# C11orf24 (Uncharacterized protein C11orf24), Homo sapiens

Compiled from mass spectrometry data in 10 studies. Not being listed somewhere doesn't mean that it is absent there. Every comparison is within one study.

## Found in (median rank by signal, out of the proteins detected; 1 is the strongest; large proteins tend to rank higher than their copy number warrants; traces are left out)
* Huh7 cells  no. 7500 of 11000 (1 study)

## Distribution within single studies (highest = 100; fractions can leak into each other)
* BT-549 cells 100, HCC1599 cells 76, HCC2157 cells 75, MDA-MB-468 cells 67, down to MDA-MB-453 cells 48

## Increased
* lysosomes purified from human HEK293T cells; LYSET knockout vs wild type: 3.8× (n=3)
* human HT-1080 fibrosarcoma cells; RSL3 vs vehicle (DMSO): 1.4× (n=3)
* human Huh7 hepatoma cells; 10 mM FAC vs untreated: 1.7× (n=4)
* human Huh7 hepatoma cells; 10 mM FAC with copper vs untreated: 1.5× (n=4)
* H9 human embryonic stem cells differentiating into induced neurons by NGN2 induction; day 1 vs day 0 of neuronal differentiation: 2.8× (n=2)
* H9 human embryonic stem cells differentiating into induced neurons by NGN2 induction; day 2 vs day 0 of neuronal differentiation: 3.2× (n=2)
* H9 human embryonic stem cells differentiating into induced neurons by NGN2 induction; day 4 vs day 0 of neuronal differentiation: 2.5× (n=2)
* H9 human embryonic stem cells differentiating into induced neurons by NGN2 induction; day 6 vs day 0 of neuronal differentiation: 2.1× (n=2); this study has 3 more such comparisons
* human JMSU1 bladder cancer cells; erdafitinib-resistant vs parental: 2.4× (n=3)
* lysosomes isolated by Lyso-IP from human K562 CRISPRi cells (total lysosomal extract); MYLIP knockdown vs non-targeting control: 1.4× (n=3)
* lysosomes isolated by Lyso-IP from human K562 CRISPRi cells (total lysosomal extract); ATP6V1E1 knockdown vs non-targeting control: 1.5× (n=3)

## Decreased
* proliferative early-passage human IMR90 lung fibroblasts; DMAG-17 (3 days) vs untreated: quantified only in untreated (n=3)

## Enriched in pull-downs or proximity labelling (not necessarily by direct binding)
* streptavidin pull-downs of surface proximity-biotinylated proteins from human BLM melanoma cells; anti-PD-L1 proximity biotinylation pull-down vs IgG1 isotype control: 4.2× (n=3)